Small ribosomal subunit protein eS1 (RPS1), Paracoccidioides brasiliensis

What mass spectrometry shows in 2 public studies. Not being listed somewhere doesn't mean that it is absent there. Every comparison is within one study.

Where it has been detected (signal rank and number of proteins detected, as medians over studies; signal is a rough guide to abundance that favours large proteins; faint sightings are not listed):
• cultured cells  #120 of 1800 (1 study)
• yeast cells  #780 of 1200 (1 study)

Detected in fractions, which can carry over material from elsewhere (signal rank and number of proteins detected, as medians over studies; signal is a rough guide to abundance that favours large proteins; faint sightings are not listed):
• cultured cells, extracellular vesicles  #49 of 660 (1 study)